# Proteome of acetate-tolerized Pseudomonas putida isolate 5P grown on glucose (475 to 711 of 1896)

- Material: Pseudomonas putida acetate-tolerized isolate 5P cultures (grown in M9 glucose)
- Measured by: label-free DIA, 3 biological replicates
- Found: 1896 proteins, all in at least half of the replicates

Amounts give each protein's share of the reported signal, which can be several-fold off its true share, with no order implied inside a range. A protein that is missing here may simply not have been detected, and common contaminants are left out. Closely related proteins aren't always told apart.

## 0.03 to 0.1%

| Gene name | Accession | Protein name |
| --- | --- | --- |
| aapJ | Q88NB5 | General amino acid ABC transporter, periplasmic binding protein |
| acdA | Q88H69 | Acyl-CoA dehydrogenase |
| aceA | Q88FI0 | Isocitrate lyase |
| algP | Q88RD8 | Alginate regulatory protein AlgP |
| arcC | Q88P54 | Carbamate kinase |
| argF | Q88NX4 | Ornithine carbamoyltransferase |
| atpC | Q88BX5 | ATP synthase epsilon chain |
| bamD | Q88Q73 | Outer membrane protein assembly factor BamD |
| bfr | Q88NX1 | Ferroxidase |
| bioB | Q88QX2 | Biotin synthase |
| cafA | Q88PB3 | Cytoplasmic axial filament protein |
| cbpA | Q88DH7 | Curved DNA-binding protein |
| ccoO-1 | Q88F48 | Cytochrome c oxidase, cbb3-type, subunit II |
| cheA | Q88EW4 | Histidine kinase |
| cmk | Q88M04 | Cytidylate kinase |
| crc | Q88C91 | Catabolite repression control protein |
| cstA | Q88E27 | Carbon starvation protein CstA |
| cysB | Q88KG3 | Transcriptional regulator CysB |
| ddlB | Q88N74 | D-alanine--D-alanine ligase B |
| dnaA | P0A116 | Chromosomal replication initiator protein DnaA |
| dxs | Q88QG7 | 1-deoxy-D-xylulose-5-phosphate synthase |
| fabA | Q88FC4 | 3-hydroxydecanoyl-[acyl-carrier-protein] dehydratase |
| fabD | Q88LL7 | Malonyl CoA-acyl carrier protein transacylase |
| fklB-1 | Q88Q14 | Peptidyl-prolyl cis-trans isomerase |
| ftsK | Q88FS8 | DNA translocase FtsK |
| ftsY | Q88CR9 | Signal recognition particle receptor FtsY |
| gcd | Q88MX4 | Glucose dehydrogenase (Pyrroloquinoline-quinone) |
| glgX | Q88FN4 | Glycogen operon protein GlgX homolog |
| glk | Q88P42 | Glucokinase |
| gltR-2 | Q88P41 | DNA-binding response regulator GltR |
| gnd | Q88FP6 | 6-phosphogluconate dehydrogenase |
| gpsA | Q88FC9 | Glycerol-3-phosphate dehydrogenase [NAD(P)+] |
| grpE | Q88DU1 | Protein GrpE |
| hemB-1 | Q88IT6 | Delta-aminolevulinic acid dehydratase |
| hemK | Q88PW4 | Release factor glutamine methyltransferase |
| hemY | Q88RE2 | HemY protein |
| hsdM | Q88DS8 | Type I restriction-modification system, M subunit |
| hslO | Q88R81 | 33 kDa chaperonin |
| iscU | Q88PK7 | Iron-sulfur cluster assembly scaffold protein IscU |
| ispH | Q88Q89 | 4-hydroxy-3-methylbut-2-enyl diphosphate reductase |
| ligA | Q88F25 | DNA ligase |
| lolA | Q88FS9 | Outer-membrane lipoprotein carrier protein |
| metY | Q88JW9 | O-acetylhomoserine sulfhydrylase |
| metZ | Q88LD4 | O-succinylhomoserine sulfhydrylase |
| mmsA-1 | Q88Q97 | Methylmalonate-semialdehyde dehydrogenase |
| mnmG | Q88RW8 | tRNA uridine 5-carboxymethylaminomethyl modification enzyme MnmG |
| murC | Q88N75 | UDP-N-acetylmuramate--L-alanine ligase |
| murF | Q88N80 | UDP-N-acetylmuramoyl-tripeptide--D-alanyl-D-alanine ligase |
| nspC | Q88IS0 | Carboxynorspermidine/carboxyspermidine decarboxylase |
| obg | Q88Q08 | GTPase Obg |
| oprH | Q88NM2 | Outer membrane protein H1 |
| panC | Q88DW8 | Pantothenate synthetase |
| parB | P0A151 | Probable chromosome-partitioning protein ParB |
| parC | Q88DB5 | DNA topoisomerase 4 subunit A |
| parE | Q88DB2 | DNA topoisomerase 4 subunit B |
| petA | Q88N95 | Ubiquinol-cytochrome c reductase iron-sulfur subunit |
| phaA | Q88D25 | Poly(3-hydroxyalkanoate) polymerase 1 |
| pheA | Q88M06 | Chorismate mutase/prephenate dehydratase |
| potG | Q88CK1 | Polyamine-transporting ATPase |
| ppiC-2 | Q88IC0 | Peptidyl-prolyl cis-trans isomerase C |
| ppsD | Q88F79 | Non-ribosomal siderophore peptide synthetase |
| PP_0167 | Q88RG3 | Toxin secretion ATP-binding protein |
| PP_0321 | Q88R13 | L-threonine aldolase |
| PP_0564 | Q88QD0 | DUF2333 family protein |
| PP_0763 | Q88PT5 | Medium-chain-fatty-acid CoA ligase |
| PP_0885 | Q88PG5 | Dipeptide ABC transporter, periplasmic peptide-binding protein |
| PP_0953 | Q88P99 | ABC transporter, ATP-binding protein, putative |
| PP_0957 | Q88P95 | Arabinose 5-phosphate isomerase |
| PP_0985 | Q88P68 | Cold-shock domain family protein |
| PP_1121 | Q88NT3 | OmpA family protein |
| PP_1230 | Q88NH9 | DUF945 domain-containing protein |
| PP_1291 | Q88NC1 | PhoH family protein |
| PP_1322 | Q88N90 | Lipoprotein, putative |
| PP_1635 | Q88MD8 | DNA-binding response regulator |
| PP_1658 | Q88MB6 | Nucleoprotein/polynucleotide-associated enzyme |
| PP_1752 | Q88M23 | Polyphosphate kinase-2-related domain-containing protein |
| PP_1792 | Q88LY4 | Glycosyl transferase, group 2 family protein |
| PP_1794 | Q88LY2 | DUF4214 domain-containing protein |
| PP_1993 | Q88LE1 | Motility protein fimV |
| PP_2152 | Q88KY7 | Glycerophosphoryl diester phosphodiesterase, putative |
| PP_2320 | Q88KH0 | L,D-TPase catalytic domain-containing protein |
| PP_2335 | Q88KF5 | Citrate synthase |
| PP_3248 | Q88HV5 | Dyp-type peroxidase family protein |
| PP_3431 | Q88HC9 | ThiJ/PfpI family protein |
| PP_3491 | Q88H70 | Enoly-coenzyme A hydratase/isomerase family protein |
| PP_3611 | Q88GV6 | Uncharacterized protein |
| PP_3620 | Q88GU7 | Cofactor of beta-methylthiolation of ribosomal protein S12 |
| PP_3693 | Q88GM8 | Transcriptional regulator MvaT, P16 subunit, putative |
| PP_3754 | Q88GH0 | Beta-ketothiolase |
| PP_3761 | Q88GG3 | Sensor histidine kinase/response regulator |
| PP_3788 | Q88GD6 | Non-ribosomal peptide synthetase, putative |
| PP_4243 | Q88F56 | Pyoverdine synthetase |
| PP_4545 | Q88EC1 | 3-oxoacyl-(Acyl-carrier-protein) synthase III, putative |
| PP_4573 | Q88E93 | ATPase, AAA family |
| PP_4881 | Q88DE5 | Iron ABC transporter, periplasmic iron-binding protein, putative |
| PP_4898 | Q88DC9 | tRNA threonylcarbamoyladenosine biosynthesis protein TsaE |
| PP_5118 | Q88CR2 | Thiosulfate sulfurtransferase, putative |
| PP_5187 | Q88CJ4 | Thiamine triphosphatase |
| PP_5206 | Q88CH5 | Membrane fusion protein |
| PP_5283 | Q88C98 | Periplasmic dipeptide-binding protein, putative |
| PP_5309 | Q88C74 | Transcriptional regulator, LysR family |
| proB | Q88Q07 | Glutamate 5-kinase |
| proC-2 | Q88CT5 | Pyrroline-5-carboxylate reductase |
| prpB | Q88KF6 | 2-methylisocitrate lyase |
| purK | Q88C48 | N5-carboxyaminoimidazole ribonucleotide synthase |
| pyrD | Q88L40 | Dihydroorotate dehydrogenase (quinone) |
| pyrE | Q88C92 | Orotate phosphoribosyltransferase |
| pyrF | Q88LW2 | Orotidine 5'-phosphate decarboxylase |
| qor-1 | Q88RQ7 | Quinone oxidoreductase |
| ribBA-1 | Q88QH7 | 3,4-dihydroxy-2-butanone 4-phosphate synthase |
| rlmN | Q88PK0 | Dual-specificity RNA methyltransferase RlmN |
| rmlD | Q88LZ2 | dTDP-4-dehydrorhamnose reductase |
| rpe | Q88QS3 | Ribulose-phosphate 3-epimerase |
| rpoN | P0A171 | RNA polymerase sigma-54 factor |
| rpoS | Q88ME8 | RNA polymerase sigma factor RpoS |
| sdhC | Q88FA5 | Succinate dehydrogenase, cytochrome b556 subunit |
| thiG | Q88CS6 | Thiazole synthase |
| trhO | Q88M17 | tRNA uridine(34) hydroxylase |
| trpC | Q88QR6 | Indole-3-glycerol phosphate synthase |
| trpD | Q88QR7 | Anthranilate phosphoribosyltransferase |
| ubiE | Q88D17 | Ubiquinone/menaquinone biosynthesis C-methyltransferase UbiE |
| uvrA | Q88QK7 | UvrABC system protein A |
| uvrD | Q88C31 | DNA helicase |
| xanA | Q88LZ9 | Phosphomannomutase |
| xpt | Q88CB6 | Xanthine phosphoribosyltransferase |

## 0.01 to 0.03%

| Symbol | Accession | Protein name |
| --- | --- | --- |
| algB | Q88RJ6 | Alginate biosynthesis transcriptional regulatory protein AlgB |
| anr | Q88F34 | Transcriptional regulator Anr |
| aroC | Q88LU7 | Chorismate synthase |
| atpB | Q88BW8 | ATP synthase subunit a |
| atpE | Q88BW9 | ATP synthase subunit c |
| braF | Q88NR7 | Branched-chain amino acid ABC transporter, ATP-binding protein |
| ccoP-1 | Q88F46 | Cbb3-type cytochrome c oxidase subunit |
| cheZ | Q88EW3 | Protein phosphatase CheZ |
| chrR | Q88FF8 | Quinone reductase |
| cysA | Q88CL2 | Sulfate/thiosulfate import ATP-binding protein CysA |
| cysG | Q88FT3 | Siroheme synthase |
| dapF-1 | Q88GD4 | Diaminopimelate epimerase |
| dbpA | Q88D75 | ATP-dependent RNA helicase DbpA |
| dcd | Q88NV4 | dCTP deaminase |
| dnaE | Q88MG5 | DNA-directed DNA polymerase |
| dnaX | Q88F30 | DNA polymerase III, gamma and tau subunits |
| fadB | Q88L02 | Fatty acid oxidation complex subunit alpha |
| fadB1x | Q88KS2 | Enoyl-CoA hydratase/isomerase FadB1x |
| fadD | Q88EB7 | Long-chain-fatty-acid-CoA ligase |
| folE1 | Q88LV4 | GTP cyclohydrolase 1 1 |
| folP | Q88DV2 | Dihydropteroate synthase |
| fruR | Q88PQ6 | Fructose transport system repressor FruR |
| fumC | Q88M20 | Fumarate hydratase class II |
| gloA | Q88GF8 | Lactoylglutathione lyase |
| hemE | Q88CV6 | Uroporphyrinogen decarboxylase |
| hisB | Q88R45 | Imidazoleglycerol-phosphate dehydratase |
| hslV | Q88D28 | ATP-dependent protease subunit HslV |
| ilvA-1 | Q88HB4 | L-threonine dehydratase |
| kdsB | Q88LM7 | 3-deoxy-manno-octulosonate cytidylyltransferase |
| lepB | Q88MY6 | Signal peptidase I |
| lldD | Q88DT3 | L-lactate dehydrogenase |
| lptA | Q88P98 | Lipopolysaccharide export system protein LptA |
| map | Q88MI1 | Methionine aminopeptidase |
| moaB-1 | Q88L15 | Molybdenum cofactor biosynthesis protein B |
| msrA | Q88QZ8 | Peptide methionine sulfoxide reductase MsrA |
| mupP | Q88M11 | N-acetylmuramic acid 6-phosphate phosphatase |
| nuoI | Q88FH0 | NADH-quinone oxidoreductase subunit I |
| omlA | Q88DT8 | Outer membrane protein assembly factor BamE |
| ompR-1 | Q88R87 | DNA-binding response regulator OmpR |
| pedE | Q88JH5 | Quinoprotein alcohol dehydrogenase PedE |
| petC | Q88N93 | Ubiquinol--cytochrome c reductase, cytochrome c1 |
| phaJ1 | Q88EB4 | Enoyl-CoA hydratase, R-specific |
| potF-1 | Q88CK0 | Putrescine ABC transporter, periplasmic putrescine-binding protein |
| PP_0111 | Q88RL8 | Sco1/SenC family protein |
| PP_0282 | Q88R52 | Amino acid ABC transporter, periplasmic amino acid-binding protein |
| PP_0566 | Q88QC8 | Translation initiation factor SUI1 |
| PP_0596 | Q88Q98 | Beta-alanine--pyruvate transaminase |
| PP_0750 | Q88PU8 | Aminopeptidase |
| PP_0773 | Q88PS5 | OmpA family protein |
| PP_0855 | Q88PJ5 | Ancillary SecYEG translocon subunit |
| PP_1016 | Q88P37 | Sugar ABC transporter, permease protein |
| PP_1081 | Q88NX2 | Glutaredoxin |
| PP_1113 | Q88NU1 | Pyridoxal-phosphate dependent enzyme family protein |
| PP_1245 | Q88NG4 | SH3b domain-containing protein |
| PP_1352 | P59560 | Nucleotide-binding protein PP_1352 |
| PP_1389 | Q88N27 | Oxaloacetate decarboxylase |
| PP_1488 | Q88MT0 | Methyl-accepting chemotaxis transducer |
| PP_1616 | Q88MF5 | D-isomer specific 2-hydroxyacid dehydrogenase family protein |
| PP_1720 | Q88M54 | Alcohol dehydrogenase, zinc-containing |
| PP_1795 | Q88LY1 | Uncharacterized protein |
| PP_1845 | Q88LT2 | Enoyl-CoA hydratase/isomerase family protein |
| PP_1872 | Q88LQ7 | Aminotransferase, class I |
| PP_1876 | Q88LQ3 | ATP/GTP-binding protein of the AAA+ family |
| PP_1893 | Q88LN6 | Acyl-CoA dehydrogenase, putative |
| PP_1908 | Q88LM2 | Peptidase, putative |
| PP_1941 | Q88LJ1 | HTH tetR-type domain-containing protein |
| PP_2007 | Q88LC8 | P-47-related protein |
| PP_2084 | Q88L51 | Putative 4-hydroxy-4-methyl-2-oxoglutarate aldolase |
| PP_2105 | Q88L30 | DUF883 domain-containing protein |
| PP_2187 | Q88KV2 | Universal stress protein family |
| PP_2325 | Q88KG5 | 2-dehydropantoate 2-reductase |
| PP_2370 | Q88KC0 | DUF934 domain-containing protein |
| PP_2932 | Q88IR7 | Amidase family protein |
| PP_3095 | Q88IA4 | Chaperone-associated ATPase, putative |
| PP_3108 | Q88I91 | Rhs-related protein |
| PP_3384 | Q88HH4 | Gluconate 2-dehydrogenase gamma subunit |
| PP_3496 | Q88H65 | Endoribonuclease L-PSP |
| PP_3680 | Q88GP0 | OLD protein-like TOPRIM domain-containing protein |
| PP_3705 | Q88GL6 | Uncharacterized protein |
| PP_3779 | Q88GE5 | Transcriptional regulator, LysR family |
| PP_4150 | Q88FE7 | Peptide ABC transporter, ATP-binding protein |
| PP_4259 | Q88F40 | Iron-sulfur cluster-binding protein |
| PP_4283 | Q88F16 | Transcriptional regulator, GntR family |
| PP_4379 | Q88ES4 | 3-oxoacyl-(Acyl-carrier-protein) synthase III |
| PP_4506 | Q88EF9 | Nitroreductase family protein |
| PP_4646 | Q88E22 | Ferredoxin--NADP+ reductase, putative |
| PP_4696 | Q88DX2 | Nitrogen regulation protein NR(I) |
| PP_4789 | Q88DN5 | Metal ion transporter, putative |
| PP_4862 | Q88DG3 | Oxidoreductase, short chain dehydrogenase/reductase family |
| PP_4931 | Q88D96 | FAD dependent oxidoreductase domain-containing protein |
| PP_4975 | Q88D52 | Long-chain acyl-CoA thioester hydrolase family protein |
| PP_5183 | Q88CJ7 | Glutamine synthetase, putative |
| PP_5184 | Q88CJ6 | Glutamine synthetase, putative |
| PP_5295 | Q88C88 | YicC family protein |
| PP_5304 | Q88C79 | Lipoprotein, putative |
| PP_5324 | Q88C59 | Response regulator |
| PP_5353 | Q88C30 | Tim44-like domain-containing protein |
| PP_5393 | Q88BZ0 | Metal-binding chaperone |
| pta | Q88PS4 | Phosphate acetyltransferase |
| purU-2 | Q88N49 | Formyltetrahydrofolate deformylase |
| quiP | Q88NU6 | Acyl-homoserine lactone acylase QuiP |
| rhdA-2 | Q88DC0 | Sulfurtransferase |
| rimO | Q88NL0 | Ribosomal protein uS12 methylthiotransferase RimO |
| rlmE | Q88DV0 | Ribosomal RNA large subunit methyltransferase E |
| rlmL | Q88L39 | Ribosomal RNA large subunit methyltransferase K/L |
| rsmI | Q88N86 | Ribosomal RNA small subunit methyltransferase I |
| sdhD | Q88FA6 | Succinate dehydrogenase, hydrophobic membrane anchor protein |
| ssuF | Q88R92 | Organosulfonate utilization protein SsuF |
| tldD | Q88PB0 | TldD protein |
| ttgA | Q88N30 | Probable efflux pump periplasmic linker TtgA |
| ubiG | Q88M10 | Ubiquinone biosynthesis O-methyltransferase |
| xenB | Q88PD0 | Xenobiotic reductase B |